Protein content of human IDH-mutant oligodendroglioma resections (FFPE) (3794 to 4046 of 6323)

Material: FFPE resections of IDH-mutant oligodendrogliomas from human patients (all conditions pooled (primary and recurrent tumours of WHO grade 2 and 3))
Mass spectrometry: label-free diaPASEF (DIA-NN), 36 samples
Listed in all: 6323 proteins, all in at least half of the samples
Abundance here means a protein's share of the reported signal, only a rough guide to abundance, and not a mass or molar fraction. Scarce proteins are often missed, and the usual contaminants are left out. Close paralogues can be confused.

SRGAP1 SLIT-ROBO Rho GTPase-activating protein 1	46 ppm
BCL2 Apoptosis regulator Bcl-2	46 ppm, seen in 32 of 36
KIAA1217 Sickle tail protein homolog	46 ppm, seen in 32 of 36
KCNMA1 Calcium-activated potassium channel subunit alpha-1	46 ppm, seen in 34 of 36
AOC3 Amine oxidase [copper-containing] 3	46 ppm, seen in 31 of 36
PPP2R5A Serine/threonine-protein phosphatase 2A 56 kDa regulatory subunit alpha isoform	46 ppm
NIPBL Nipped-B-like protein	46 ppm, seen in 33 of 36
SEH1L Nucleoporin SEH1	46 ppm
PCLO Protein piccolo	46 ppm, seen in 29 of 36
SAA4 Serum amyloid A-4 protein	46 ppm, seen in 29 of 36
ZPR1 Zinc finger protein ZPR1	46 ppm
STXBP6 Syntaxin-binding protein 6	46 ppm, seen in 22 of 36
BPNT2 Golgi-resident adenosine 3',5'-bisphosphate 3'-phosphatase	46 ppm, seen in 33 of 36
TMEM70 Transmembrane protein 70, mitochondrial	46 ppm
TRAF6 TNF receptor-associated factor 6	46 ppm, seen in 33 of 36
METTL13 eEF1A lysine and N-terminal methyltransferase	46 ppm
LGALSL Galectin-related protein	46 ppm
SH3BP1 SH3 domain-binding protein 1	46 ppm, seen in 35 of 36
CLCC1 Chloride channel CLIC-like protein 1	46 ppm
EPS15 Epidermal growth factor receptor substrate 15	46 ppm, seen in 35 of 36
MYO5B Unconventional myosin-Vb	45 ppm, seen in 22 of 36
SARAF Store-operated calcium entry-associated regulatory factor	45 ppm, seen in 33 of 36
AGPAT3 1-acyl-sn-glycerol-3-phosphate acyltransferase gamma	45 ppm, seen in 35 of 36
SEPTIN10 Septin-10	45 ppm, seen in 35 of 36
SMPD1 Sphingomyelin phosphodiesterase	45 ppm, seen in 33 of 36
COMMD10 COMM domain-containing protein 10	45 ppm, seen in 27 of 36
MIOS GATOR2 complex protein MIOS	45 ppm
GTF3C3 General transcription factor 3C polypeptide 3	45 ppm, seen in 33 of 36
RUNDC3A RUN domain-containing protein 3A	45 ppm, seen in 32 of 36
ATRX Transcriptional regulator ATRX	45 ppm, seen in 33 of 36
UGT8 2-hydroxyacylsphingosine 1-beta-galactosyltransferase	45 ppm, seen in 34 of 36
PPP2R2D Serine/threonine-protein phosphatase 2A 55 kDa regulatory subunit B delta isoform	45 ppm, seen in 32 of 36
NTRK2 BDNF/NT-3 growth factors receptor	45 ppm, seen in 25 of 36
EFR3B Protein EFR3 homolog B	45 ppm, seen in 35 of 36
KATNB1 Katanin p80 WD40 repeat-containing subunit B1	45 ppm, seen in 35 of 36
ZNF326 DBIRD complex subunit ZNF326	45 ppm
MDC1 Mediator of DNA damage checkpoint protein 1	45 ppm
SNX14 Sorting nexin-14	45 ppm, seen in 35 of 36
XPO4 Exportin-4	45 ppm, seen in 33 of 36
STAU1 Double-stranded RNA-binding protein Staufen homolog 1	45 ppm
MCM3 DNA replication licensing factor MCM3	45 ppm, seen in 35 of 36
MXRA7 Matrix-remodeling-associated protein 7	45 ppm, seen in 33 of 36
GET1 Guided entry of tail-anchored proteins factor 1	45 ppm, seen in 35 of 36
DOCK6 Dedicator of cytokinesis protein 6	45 ppm, seen in 35 of 36
BRD3 Bromodomain-containing protein 3	45 ppm, seen in 35 of 36
PALD1 Paladin	45 ppm
MPDZ Multiple PDZ domain protein	45 ppm, seen in 34 of 36
PRRT2 Proline-rich transmembrane protein 2	45 ppm, seen in 28 of 36
SURF2 Surfeit locus protein 2	45 ppm, seen in 29 of 36
UBL4A Ubiquitin-like protein 4A	45 ppm
PDK3 [Pyruvate dehydrogenase (acetyl-transferring)] kinase isozyme 3, mitochondrial	45 ppm, seen in 34 of 36
TCP11L1 T-complex protein 11-like protein 1	45 ppm
GATAD2A Transcriptional repressor p66-alpha	45 ppm
GRIK2 Glutamate receptor ionotropic, kainate 2	45 ppm, seen in 32 of 36
MARK3 MAP/microtubule affinity-regulating kinase 3	45 ppm
PDE1C Dual specificity calcium/calmodulin-dependent 3',5'-cyclic nucleotide phosphodiesterase 1C	45 ppm, seen in 32 of 36
RFT1 Man(5)GlcNAc(2)-PP-dolichol translocation protein RFT1	45 ppm, seen in 27 of 36
PEX19 Peroxisomal biogenesis factor 19	45 ppm, seen in 35 of 36
PPP1R1A Protein phosphatase 1 regulatory subunit 1A	45 ppm, seen in 22 of 36
PRODH Proline dehydrogenase 1, mitochondrial	45 ppm, seen in 32 of 36
CHMP4A Charged multivesicular body protein 4a	45 ppm
PACC1 Proton-activated chloride channel	45 ppm, seen in 32 of 36
RPRD1A Regulation of nuclear pre-mRNA domain-containing protein 1A	45 ppm
FRG1 Protein FRG1	45 ppm, seen in 30 of 36
SGTB Small glutamine-rich tetratricopeptide repeat-containing protein beta	45 ppm
MTR Methionine synthase	45 ppm
LRRTM4 Leucine-rich repeat transmembrane neuronal protein 4	45 ppm, seen in 35 of 36
SF3B6 Splicing factor 3B subunit 6	45 ppm
SENP3 Sentrin-specific protease 3	45 ppm, seen in 35 of 36
ADAM17 Disintegrin and metalloproteinase domain-containing protein 17	45 ppm, seen in 31 of 36
PTRHD1 Putative peptidyl-tRNA hydrolase PTRHD1	45 ppm
DHX16 Pre-mRNA-splicing factor ATP-dependent RNA helicase DHX16	45 ppm
PCDH7 Protocadherin-7	45 ppm
ANO8 Anoctamin-8	44 ppm
SLAIN1 SLAIN motif-containing protein 1	44 ppm, seen in 31 of 36
ATM Serine-protein kinase ATM	44 ppm, seen in 35 of 36
COX15 Heme A synthase COX15	44 ppm, seen in 30 of 36
EPB41L5 Band 4.1-like protein 5	44 ppm, seen in 35 of 36
TSR1 Pre-rRNA-processing protein TSR1 homolog	44 ppm, seen in 35 of 36
BAALC Brain and acute leukemia cytoplasmic protein	44 ppm, seen in 35 of 36
ITCH E3 ubiquitin-protein ligase Itchy homolog	44 ppm, seen in 35 of 36
SHC3 SHC-transforming protein 3	44 ppm, seen in 33 of 36
HEATR1 HEAT repeat-containing protein 1	44 ppm, seen in 34 of 36
APBB1 Amyloid beta precursor protein binding family B member 1	44 ppm, seen in 35 of 36
SQOR Sulfide:quinone oxidoreductase, mitochondrial	44 ppm, seen in 28 of 36
SEC16A Protein transport protein Sec16A	44 ppm
TEX2 Testis-expressed protein 2	44 ppm
TMEM11 Transmembrane protein 11, mitochondrial	44 ppm
HECW2 E3 ubiquitin-protein ligase HECW2	44 ppm, seen in 34 of 36
SAT2 Thialysine N-epsilon-acetyltransferase	44 ppm, seen in 26 of 36
MSI1 RNA-binding protein Musashi homolog 1	44 ppm, seen in 35 of 36
VPS37B Vacuolar protein sorting-associated protein 37B	44 ppm
SHANK3 SH3 and multiple ankyrin repeat domains protein 3	44 ppm, seen in 32 of 36
MKRN2 E3 ubiquitin-protein ligase makorin-2	44 ppm
TRIM9 E3 ubiquitin-protein ligase TRIM9	44 ppm, seen in 35 of 36
NAA50 N-alpha-acetyltransferase 50	44 ppm, seen in 35 of 36
ERC2 ERC protein 2	44 ppm, seen in 30 of 36
NCOA7 Nuclear receptor coactivator 7	44 ppm, seen in 30 of 36
PLXNA2 Plexin-A2	44 ppm, seen in 35 of 36
KSR1 Kinase suppressor of Ras 1	44 ppm, seen in 35 of 36
TRRAP Transformation/transcription domain-associated protein	44 ppm, seen in 34 of 36
GOLM1 Golgi membrane protein 1	44 ppm, seen in 31 of 36
LSM14A Protein LSM14 homolog A	44 ppm
PEX5L PEX5-related protein	44 ppm, seen in 32 of 36
ERCC4 DNA repair endonuclease XPF	44 ppm
MAEA E3 ubiquitin-protein transferase MAEA	44 ppm
THOC2 THO complex subunit 2	44 ppm, seen in 33 of 36
STK32C Serine/threonine-protein kinase 32C	44 ppm, seen in 34 of 36
SLK STE20-like serine/threonine-protein kinase	44 ppm, seen in 34 of 36
DGKQ Diacylglycerol kinase theta	44 ppm
CNKSR2 Connector enhancer of kinase suppressor of ras 2	44 ppm, seen in 35 of 36
FIP1L1 Pre-mRNA 3'-end-processing factor FIP1	44 ppm
MAP2K6 Dual specificity mitogen-activated protein kinase kinase 6	44 ppm
TNPO2 Transportin-2	44 ppm
LUZP1 Leucine zipper protein 1	44 ppm
GOLGA3 Golgin subfamily A member 3	44 ppm
GPR37L1 G-protein coupled receptor 37-like 1	44 ppm, seen in 29 of 36
C8orf82 UPF0598 protein C8orf82	44 ppm, seen in 35 of 36
TRIM24 Transcription intermediary factor 1-alpha	44 ppm, seen in 32 of 36
GSK3A Glycogen synthase kinase-3 alpha	44 ppm
ARHGAP12 Rho GTPase-activating protein 12	44 ppm
RANBP9 Ran-binding protein 9	44 ppm
PDZD4 PDZ domain-containing protein 4	44 ppm, seen in 27 of 36
CCDC50 Coiled-coil domain-containing protein 50	44 ppm, seen in 34 of 36
QNG1 Queuosine 5'-phosphate N-glycosylase/hydrolase	44 ppm, seen in 30 of 36
ENTPD1 Ectonucleoside triphosphate diphosphohydrolase 1	44 ppm, seen in 27 of 36
SF3B5 Splicing factor 3B subunit 5	44 ppm
TTPAL Alpha-tocopherol transfer protein-like	44 ppm, seen in 29 of 36
IGHV1OR15-1 Immunoglobulin heavy variable 1/OR15-1 (non-functional)	44 ppm, seen in 26 of 36
VARS2 Valine--tRNA ligase, mitochondrial	44 ppm, seen in 35 of 36
COA6 Cytochrome c oxidase assembly factor 6 homolog	44 ppm, seen in 31 of 36
PPP1R2 Protein phosphatase inhibitor 2	44 ppm
EFR3A Protein EFR3 homolog A	44 ppm, seen in 32 of 36
RER1 Protein RER1	44 ppm
DHX38 Pre-mRNA-splicing factor ATP-dependent RNA helicase PRP16	44 ppm
EXOSC5 Exosome complex component RRP46	44 ppm
RFC4 Replication factor C subunit 4	44 ppm
RAB22A Ras-related protein Rab-22A	44 ppm
CUTC Copper homeostasis protein cutC homolog	44 ppm, seen in 35 of 36
STRN3 Striatin-3	44 ppm
DLG3 Disks large homolog 3	44 ppm, seen in 35 of 36
TRMT112 Multifunctional methyltransferase subunit TRM112-like protein	44 ppm
PLD2 Phospholipase D2	43 ppm
VPS26C Vacuolar protein sorting-associated protein 26C	43 ppm
SLC25A10 Mitochondrial dicarboxylate carrier	43 ppm
NOC3L Nucleolar complex protein 3 homolog	43 ppm, seen in 32 of 36
NUP37 Nucleoporin Nup37	43 ppm, seen in 33 of 36
RASGRF2 Ras-specific guanine nucleotide-releasing factor 2	43 ppm, seen in 24 of 36
RIPOR1 Rho family-interacting cell polarization regulator 1	43 ppm, seen in 34 of 36
PXK PX domain-containing protein kinase-like protein	43 ppm, seen in 35 of 36
SELENOT Thioredoxin reductase-like selenoprotein T	43 ppm
RXRB Retinoic acid receptor RXR-beta	43 ppm
CEP41 Centrosomal protein of 41 kDa	43 ppm, seen in 35 of 36
ZMYND8 MYND-type zinc finger-containing chromatin reader ZMYND8	43 ppm, seen in 35 of 36
YES1 Tyrosine-protein kinase Yes	43 ppm, seen in 33 of 36
THUMPD1 THUMP domain-containing protein 1	43 ppm
OSBPL2 Oxysterol-binding protein-related protein 2	43 ppm
CHN1 N-chimaerin	43 ppm, seen in 32 of 36
ELP1 Elongator complex protein 1	43 ppm
ZMPSTE24 CAAX prenyl protease 1 homolog	43 ppm, seen in 35 of 36
CELF1 CUGBP Elav-like family member 1	43 ppm
BIN3 Bridging integrator 3	43 ppm, seen in 34 of 36
ATG5 Autophagy protein 5	43 ppm, seen in 35 of 36
HSD17B7 3-keto-steroid reductase/17-beta-hydroxysteroid dehydrogenase 7	43 ppm, seen in 35 of 36
MRPS5 Small ribosomal subunit protein uS5m	43 ppm
ANKRD13A Ankyrin repeat domain-containing protein 13A	43 ppm
AHNAK2 Protein AHNAK2	43 ppm, seen in 34 of 36
TEFM Transcription elongation factor, mitochondrial	43 ppm, seen in 35 of 36
MRPL50 Large ribosomal subunit protein mL50	43 ppm, seen in 33 of 36
CD82 CD82 antigen	43 ppm, seen in 35 of 36
MAN2A2 Alpha-mannosidase 2x	43 ppm, seen in 33 of 36
QRSL1 Glutamyl-tRNA(Gln) amidotransferase subunit A, mitochondrial	43 ppm
SUSD5 Sushi domain-containing protein 5	43 ppm, seen in 31 of 36
RUFY2 RUN and FYVE domain-containing protein 2	43 ppm, seen in 33 of 36
DENND4C DENN domain-containing protein 4C	43 ppm, seen in 35 of 36
SBNO1 Protein strawberry notch homolog 1	43 ppm, seen in 33 of 36
RENBP N-acylglucosamine 2-epimerase	43 ppm, seen in 29 of 36
GPR158 Metabotropic glycine receptor	43 ppm, seen in 35 of 36
DMAP1 DNA methyltransferase 1-associated protein 1	43 ppm, seen in 33 of 36
CDK18 Cyclin-dependent kinase 18	43 ppm, seen in 29 of 36
MNDA Myeloid cell nuclear differentiation antigen	43 ppm
NDUFAF3 NADH dehydrogenase [ubiquinone] 1 alpha subcomplex assembly factor 3	43 ppm, seen in 30 of 36
STAG1 Cohesin subunit SA-1	43 ppm
NRXN3 Neurexin-3	43 ppm, seen in 27 of 36
SRSF2 Serine/arginine-rich splicing factor 2	43 ppm
PIKFYVE 1-phosphatidylinositol 3-phosphate 5-kinase	43 ppm
IP6K1 Inositol hexakisphosphate kinase 1	43 ppm, seen in 33 of 36
PCM1 Pericentriolar material 1 protein	43 ppm, seen in 35 of 36
APOOL MICOS complex subunit MIC27	43 ppm
HECTD4 Probable E3 ubiquitin-protein ligase HECTD4	43 ppm
PPP2R2B Serine/threonine-protein phosphatase 2A 55 kDa regulatory subunit B beta isoform	43 ppm, seen in 33 of 36
DCAF5 DDB1- and CUL4-associated factor 5	43 ppm, seen in 33 of 36
HDAC11 Histone deacetylase 11	43 ppm, seen in 35 of 36
RPS6KA5 Ribosomal protein S6 kinase alpha-5	43 ppm, seen in 35 of 36
IKBKG NF-kappa-B essential modulator	43 ppm, seen in 29 of 36
ARHGAP39 Rho GTPase-activating protein 39	43 ppm, seen in 33 of 36
CARS2 Probable cysteine--tRNA ligase, mitochondrial	43 ppm
ADGRB1 Adhesion G protein-coupled receptor B1	43 ppm
MGST1 Microsomal glutathione S-transferase 1	43 ppm, seen in 29 of 36
SULT4A1 Sulfotransferase 4A1	43 ppm, seen in 25 of 36
MEMO1 Protein MEMO1	43 ppm
CHADL Chondroadherin-like protein	43 ppm, seen in 33 of 36
IQSEC2 IQ motif and SEC7 domain-containing protein 2	43 ppm, seen in 29 of 36
ALG2 Alpha-1,3/1,6-mannosyltransferase ALG2	42 ppm
TRIM27 Zinc finger protein RFP	42 ppm, seen in 27 of 36
PIK3CA Phosphatidylinositol 4,5-bisphosphate 3-kinase catalytic subunit alpha isoform	42 ppm
IGSF1 Immunoglobulin superfamily member 1	42 ppm, seen in 24 of 36
OPALIN Opalin	42 ppm, seen in 24 of 36
GBA1 Lysosomal acid glucosylceramidase	42 ppm, seen in 35 of 36
HLCS Biotin--protein ligase	42 ppm, seen in 33 of 36
CSF1R Macrophage colony-stimulating factor 1 receptor	42 ppm, seen in 31 of 36
DIRAS2 GTP-binding protein Di-Ras2	42 ppm, seen in 26 of 36
NBN Nibrin	42 ppm, seen in 35 of 36
KPNA2 Importin subunit alpha-1	42 ppm
YY1 Transcriptional repressor protein YY1	42 ppm
ARL6 ADP-ribosylation factor-like protein 6	42 ppm
STON2 Stonin-2	42 ppm, seen in 33 of 36
LRWD1 Leucine-rich repeat and WD repeat-containing protein 1	42 ppm, seen in 35 of 36
RAB11FIP5 Rab11 family-interacting protein 5	42 ppm
EIF3K Eukaryotic translation initiation factor 3 subunit K	42 ppm
PRKAB1 5'-AMP-activated protein kinase subunit beta-1	42 ppm
PDE1A Dual specificity calcium/calmodulin-dependent 3',5'-cyclic nucleotide phosphodiesterase 1A	42 ppm, seen in 30 of 36
TRIM56 E3 ubiquitin-protein ligase TRIM56	42 ppm, seen in 30 of 36
XPO6 Exportin-6	42 ppm, seen in 35 of 36
TRAPPC2/TRAPPC2B Trafficking protein particle complex subunit 2	42 ppm
ATG4B Cysteine protease ATG4B	42 ppm
CACNA2D2 Voltage-dependent calcium channel subunit alpha-2/delta-2	42 ppm, seen in 31 of 36
ABCG2 Broad substrate specificity ATP-binding cassette transporter ABCG2	42 ppm, seen in 33 of 36
MDP1 Magnesium-dependent phosphatase 1	42 ppm
PQBP1 Polyglutamine-binding protein 1	42 ppm
IDE Insulin-degrading enzyme	42 ppm
NIPSNAP3B Protein NipSnap homolog 3B	42 ppm, seen in 26 of 36
TBCC Tubulin-specific chaperone C	42 ppm, seen in 33 of 36
DIAPH2 Protein diaphanous homolog 2	42 ppm, seen in 34 of 36
AKR1D1 Aldo-keto reductase family 1 member D1	42 ppm, seen in 32 of 36
FRMD8 FERM domain-containing protein 8	42 ppm, seen in 25 of 36
RPL7L1 Ribosomal protein uL30-like	42 ppm, seen in 35 of 36
SPCS3 Signal peptidase complex subunit 3	42 ppm, seen in 29 of 36
USP4 Ubiquitin carboxyl-terminal hydrolase 4	42 ppm, seen in 31 of 36
CHORDC1 Cysteine and histidine-rich domain-containing protein 1	42 ppm
GABBR1 Gamma-aminobutyric acid type B receptor subunit 1	42 ppm, seen in 35 of 36
TSEN34 tRNA-splicing endonuclease subunit Sen34	42 ppm, seen in 30 of 36
CTR9 RNA polymerase-associated protein CTR9 homolog	42 ppm, seen in 31 of 36
HMGCS1 Hydroxymethylglutaryl-CoA synthase, cytoplasmic	42 ppm, seen in 34 of 36
PDZD11 PDZ domain-containing protein 11	42 ppm, seen in 35 of 36
POTEKP Putative beta-actin-like protein 3	42 ppm
FLYWCH2 FLYWCH family member 2	42 ppm, seen in 34 of 36
TOMM20 Mitochondrial import receptor subunit TOM20 homolog	42 ppm, seen in 33 of 36
ANO6 Anoctamin-6	42 ppm, seen in 35 of 36
C2orf69 Mitochondrial protein C2orf69	42 ppm, seen in 35 of 36
TIAM2 Rho guanine nucleotide exchange factor TIAM2	42 ppm, seen in 24 of 36
NCK2 Cytoplasmic protein NCK2	42 ppm
PTK2B Protein-tyrosine kinase 2-beta	42 ppm, seen in 33 of 36